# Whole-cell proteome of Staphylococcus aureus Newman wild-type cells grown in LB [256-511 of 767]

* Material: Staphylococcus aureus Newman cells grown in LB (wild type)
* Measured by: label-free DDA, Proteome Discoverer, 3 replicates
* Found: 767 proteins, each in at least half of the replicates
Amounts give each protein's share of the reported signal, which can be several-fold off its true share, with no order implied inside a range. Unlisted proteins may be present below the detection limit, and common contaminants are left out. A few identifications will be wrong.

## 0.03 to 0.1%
* addA, ATP-dependent helicase/nuclease subunit A
* blaZ, Beta-lactamase
* clfB, Clumping factor B
* cls, Cardiolipin synthase
* coaE, Dephospho-CoA kinase
* ctsR, Transcriptional regulator CtsR
* dltC, D-alanyl carrier protein
* dnaA, Chromosomal replication initiator protein DnaA
* dnaJ, Chaperone protein DnaJ
* drp35, Lactonase drp35
* dus, Probable tRNA-dihydrouridine synthase
* femB, Aminoacyltransferase FemB
* fmt, Methionyl-tRNA formyltransferase
* fni, Isopentenyl-diphosphate delta-isomerase
* folD, Bifunctional protein FolD
* fumC, Fumarate hydratase class II
* gcvT, Aminomethyltransferase
* gpmA, 2,3-bisphosphoglycerate-dependent phosphoglycerate mutase
* groES, Co-chaperonin GroES
* gtaB, UTP--glucose-1-phosphate uridylyltransferase
* guaC, GMP reductase
* infA, Translation initiation factor IF-1
* lacA, Galactose-6-phosphate isomerase subunit LacA
* lepA, Elongation factor 4
* lyrA, Lysostaphin resistance protein A
* lysS, Lysine--tRNA ligase
* map, Methionine aminopeptidase
* menG, Demethylmenaquinone methyltransferase
* mnmA, tRNA-specific 2-thiouridylase MnmA
* murA2, UDP-N-acetylglucosamine 1-carboxyvinyltransferase 2
* murB, UDP-N-acetylenolpyruvoylglucosamine reductase
* murC, UDP-N-acetylmuramate--L-alanine ligase
* murD, UDP-N-acetylmuramoylalanine--D-glutamate ligase
* murE, UDP-N-acetylmuramoyl-L-alanyl-D-glutamate--L-lysine ligase
* murF, UDP-N-acetylmuramoyl-tripeptide--D-alanyl-D-alanine ligase
* murG, UDP-N-acetylglucosamine--N-acetylmuramyl-(pentapeptide) pyrophosphoryl-undecaprenol N-acetylglucosamine transferase
* murT, Lipid II isoglutaminyl synthase (glutamine-hydrolyzing) subunit MurT
* mutS2, Endonuclease MutS2
* MW1567, UPF0297 protein MW1567
* ndk, Nucleoside diphosphate kinase
* NWMN_0494, Putative TrmH family tRNA/rRNA methyltransferase
* NWMN_1466, Putative pyruvate, phosphate dikinase regulatory protein
* parC, DNA topoisomerase 4 subunit A
* pdxK, Putative pyridoxine kinase
* pflB, Formate acetyltransferase
* prkC, Serine/threonine-protein kinase PrkC
* ptpA, Low molecular weight protein-tyrosine-phosphatase PtpA
* pycA, Pyruvate carboxylase
* rex, Redox-sensing transcriptional repressor Rex
* rlmN, Probable dual-specificity RNA methyltransferase RlmN
* rnj2, Ribonuclease J 2
* rot, HTH-type transcriptional regulator rot
* rpoE, Probable DNA-directed RNA polymerase subunit delta
* rpsH, Small ribosomal subunit protein uS8
* SA1241, Uncharacterized protein SA1241
* SAB1566c, UPF0173 metal-dependent hydrolase SAB1566c
* SACOL1028, Serine protease HtrA-like
* SACOL1460, DegV domain-containing protein SACOL1460
* SACOL2002, 77 kDa membrane protein
* SAOUHSC_01054, UPF0637 protein SAOUHSC_01054
* SAOUHSC_01816, Uncharacterized peptidase SAOUHSC_01816
* SAOUHSC_02829, Putative NAD(P)H nitroreductase SAOUHSC_02829
* SAR1152, Uncharacterized N-acetyltransferase SAR1152
* sarR, HTH-type transcriptional regulator SarR
* SaurJH1_2001, UPF0316 protein SaurJH1_2001
* SAV1028, Lipoate--protein ligase 1
* SAV1514, Bacilliredoxin SAV1514
* SAV1643, UPF0735 ACT domain-containing protein SAV1643
* spoVG, Putative septation protein SpoVG
* srrA, Transcriptional regulatory protein SrrA
* tagH, Teichoic acids export ATP-binding protein TagH
* tarL, Teichoic acid ribitol-phosphate polymerase TarL
* tarM, Poly(ribitol-phosphate) alpha-N-acetylglucosaminyltransferase
* thiI, Probable tRNA sulfurtransferase
* thyA, Thymidylate synthase
* topB, DNA topoisomerase 3
* trmD, tRNA (guanine-N(1)-)-methyltransferase
* truB, tRNA pseudouridine synthase B
* udk, Uridine kinase
* walR, Transcriptional regulatory protein WalR
* yidC, Membrane protein insertase YidC

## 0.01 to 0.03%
* adh, Alcohol dehydrogenase
* ahpF, Alkyl hydroperoxide reductase subunit F
* alaS, Alanine--tRNA ligase
* ald2, Alanine dehydrogenase 2
* aldH1, 4,4'-diaponeurosporen-aldehyde dehydrogenase
* alr1, Alanine racemase 1
* arg, Arginase
* argR, Arginine repressor
* aroC, Chorismate synthase
* atpC, ATP synthase epsilon chain
* atpE, ATP synthase subunit c
* azo1, FMN-dependent NADPH-azoreductase
* blaI, Penicillinase repressor
* bsaA, Glutathione peroxidase homolog BsaA
* bshC, Putative cysteine ligase BshC
* butA, Diacetyl reductase [(S)-acetoin forming]
* cadA, Cadmium-transporting ATPase
* cadC, Cadmium resistance transcriptional regulatory protein CadC
* carA, Carbamoyl phosphate synthase small chain
* cgoX, Coproporphyrinogen III oxidase
* coaD, Phosphopantetheine adenylyltransferase
* cpfC, Coproporphyrin III ferrochelatase
* cysE, Serine acetyltransferase
* dagK, Diacylglycerol kinase
* dapE, Probable succinyl-diaminopimelate desuccinylase
* deoC1, Deoxyribose-phosphate aldolase 1
* deoC2, Deoxyribose-phosphate aldolase 2
* divIB, Cell division protein DivIB
* ebpS, Elastin-binding protein EbpS
* essG, Type VII secretion system protein EsaG
* fhs, Formate--tetrahydrofolate ligase
* fmtA, Teichoic acid D-alanine hydrolase
* folA, Dihydrofolate reductase
* folE2, GTP cyclohydrolase FolE2
* fusA, Elongation factor G
* gapA2, Glyceraldehyde-3-phosphate dehydrogenase 2
* gatD, Lipid II isoglutaminyl synthase (glutamine-hydrolyzing) subunit GatD
* gcvH, Glycine cleavage system H protein
* glnA, Glutamine synthetase
* gmk, Guanylate kinase
* gpsA, Glycerol-3-phosphate dehydrogenase [NAD(P)+]
* groEL, Chaperonin GroEL
* hemB, Delta-aminolevulinic acid dehydratase
* hemE, Uroporphyrinogen decarboxylase
* hemL2, Glutamate-1-semialdehyde 2,1-aminomutase 2
* hprK, HPr kinase/phosphorylase
* hsdR, Type I restriction enzyme SauCOLORF180P endonuclease subunit
* hslV, ATP-dependent protease subunit HslV
* isaA, Probable transglycosylase IsaA
* isdA, Iron-regulated surface determinant protein A
* lacB, Galactose-6-phosphate isomerase subunit LacB
* lacG, 6-phospho-beta-galactosidase
* ltaS, Lipoteichoic acid synthase
* menD, 2-succinyl-5-enolpyruvyl-6-hydroxy-3-cyclohexene-1-carboxylate synthase
* metG, Methionine--tRNA ligase
* mfd, Transcription-repair-coupling factor
* miaB, tRNA-2-methylthio-N(6)-dimethylallyladenosine synthase
* mnmE, tRNA modification GTPase MnmE
* mnmM, tRNA (mnm(5)s(2)U34)-methyltransferase
* mntH, Divalent metal cation transporter MntH
* moaB, Molybdenum cofactor biosynthesis protein B
* moeA, Molybdopterin molybdenumtransferase
* mqo1, Probable malate:quinone oxidoreductase 1
* msrA2, Peptide methionine sulfoxide reductase MsrA 2
* msrB, Peptide methionine sulfoxide reductase MsrB
* msrR, Regulatory protein MsrR
* mtlA, PTS system mannitol-specific EIICB component
* mtlF, Mannitol-specific phosphotransferase enzyme IIA component
* mtnN, 5'-methylthioadenosine/S-adenosylhomocysteine nucleosidase
* murI, Glutamate racemase
* MW2224, Putative 2-hydroxyacid dehydrogenase MW2224
* nadE, NH(3)-dependent NAD(+) synthetase
* oatA, O-acetyltransferase OatA
* panB, 3-methyl-2-oxobutanoate hydroxymethyltransferase
* pdp, Pyrimidine-nucleoside phosphorylase
* pepT, Peptidase T
* pgcA, Phosphoglucomutase
* pheT, Phenylalanine--tRNA ligase beta subunit
* polC, DNA polymerase III PolC-type
* prfB, Peptide chain release factor 2
* prmA, Ribosomal protein L11 methyltransferase
* proC, Pyrroline-5-carboxylate reductase
* pta, Phosphate acetyltransferase
* pth, Peptidyl-tRNA hydrolase
* ptsH, Phosphocarrier protein HPr
* purC, Phosphoribosylaminoimidazole-succinocarboxamide synthase
* purD, Phosphoribosylamine--glycine ligase
* purF, Amidophosphoribosyltransferase
* purH, Bifunctional purine biosynthesis protein PurH
* purK, N5-carboxyaminoimidazole ribonucleotide synthase
* purL, Phosphoribosylformylglycinamidine synthase subunit PurL
* purM, Phosphoribosylformylglycinamidine cyclo-ligase
* purQ, Phosphoribosylformylglycinamidine synthase subunit PurQ
* pyrB, Aspartate carbamoyltransferase catalytic subunit
* pyrE, Orotate phosphoribosyltransferase
* pyrF, Orotidine 5'-phosphate decarboxylase
* pyrR, Bifunctional protein PyrR
* queA, S-adenosylmethionine:tRNA ribosyltransferase-isomerase
* queF, NADPH-dependent 7-cyano-7-deazaguanine reductase
* queH, Epoxyqueuosine reductase QueH
* rbfA, Ribosome-binding factor A
* relA, GTP pyrophosphokinase
* rimM, Ribosome maturation factor RimM
* rimP, Ribosome maturation factor RimP
* rpoY, DNA-directed RNA polymerase subunit epsilon
* rpsZ, Small ribosomal subunit protein uS14B
* rsbW, Serine-protein kinase RsbW
* rsmG, Ribosomal RNA small subunit methyltransferase G
* rsmH, Ribosomal RNA small subunit methyltransferase H
* ruvA, Holliday junction branch migration complex subunit RuvA
* SA1238, TelA-like protein SA1238
* SA1443, UPF0473 protein SA1443
* SAB1283c, Bacilliredoxin SAB1283c
* SACOL1162, dITP/XTP pyrophosphatase
* SACOL1793, UPF0354 protein SACOL1793
* SACOL1938, UPF0435 protein SACOL1938
* SACOL2177, Zinc-type alcohol dehydrogenase-like protein SACOL2177
* SACOL2365, Uncharacterized lipoprotein SACOL2365
* SACOL2488, Uncharacterized oxidoreductase SACOL2488
* SACOL2711, UPF0312 protein SACOL2711
* SAOUHSC_00951, Putative phosphoesterase SAOUHSC_00951
* SAOUHSC_00997, Uncharacterized protein SAOUHSC_00997
* sarZ, HTH-type transcriptional regulator SarZ
* SAS0714, DegV domain-containing protein SAS0714
* SAUSA300_0753, Epimerase family protein SAUSA300_0753
* sdrD, Serine-aspartate repeat-containing protein D
* secY, Protein translocase subunit SecY
* sigA, RNA polymerase sigma factor SigA
* sodM, Superoxide dismutase [Mn/Fe] 2
* srtA, Sortase A
* tadA, tRNA-specific adenosine deaminase
* tarF, Teichoic acid glycerol-phosphate transferase
* tarJ, Ribulose-5-phosphate reductase 1
* tarK, Teichoic acid ribitol-phosphate polymerase TarK
* tmk, Thymidylate kinase
* trhO, tRNA uridine(34) hydroxylase
* tsaD, tRNA N6-adenosine threonylcarbamoyltransferase
* uppS, Isoprenyl transferase
* uvrA, UvrABC system protein A
* uvrB, UvrABC system protein B
* valS, Valine--tRNA ligase
* vraR, Response regulator protein VraR
* yabA, Replication initiation control protein YabA

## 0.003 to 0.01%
* accD, Acetyl-coenzyme A carboxylase carboxyl transferase subunit beta
* aroB, 3-dehydroquinate synthase
* cntA, Metal-staphylopine-binding protein CntA
* coaW, Type II pantothenate kinase
* dabA, Probable inorganic carbon transporter subunit DabA
* dtd, D-aminoacyl-tRNA deacylase
* engB, Probable GTP-binding protein EngB
* era, GTPase Era
* esxA, Type VII secretion system extracellular protein A
* glmU, Bifunctional protein GlmU
* lipM, Octanoyltransferase LipM
* lysA, Diaminopimelate decarboxylase
* mcsA, Protein-arginine kinase activator protein
* mecA, Adapter protein MecA
* nadK, NAD kinase
* nrdR, Transcriptional repressor NrdR
* queC, 7-cyano-7-deazaguanine synthase
* rnc, Ribonuclease 3
* rsmA, Ribosomal RNA small subunit methyltransferase A
* saeR, Response regulator SaeR
* SAHV_0762, Nucleotide-binding protein SAHV_0762
* SAOUHSC_02363, Putative aldehyde dehydrogenase
* SAUSA300_0419, Uncharacterized lipoprotein SAUSA300_0419
* scpA, Segregation and condensation protein A
* SERP0996, Probable CtpA-like serine protease
* sfnaD, D-ornithine--citrate ligase
* smpB, SsrA-binding protein
* tcaA, Membrane-associated protein TcaA
* ung, Uracil-DNA glycosylase
* walK, Sensor protein kinase WalK
* whiA, Probable cell division protein WhiA
* yqeK, Bis(5'-nucleosyl)-tetraphosphatase, symmetrical